# LOC100810799 (sterol 14alpha-demethylase) in Glycine max

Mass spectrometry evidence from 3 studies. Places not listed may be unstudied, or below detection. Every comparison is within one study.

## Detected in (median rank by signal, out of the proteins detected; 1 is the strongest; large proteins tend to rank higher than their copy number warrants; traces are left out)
radicle  no. 1700 of 3100 (1 study)
root  no. 2900 of 5500 (1 study)
leaf  no. 4100 of 7200 (1 study)

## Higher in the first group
flooding (2 days) vs non-flooded, in mutant line [roots including hypocotyl of 4-day-old soybean seedlings, flooding-tolerant mutant line]: 1.8× (n=3)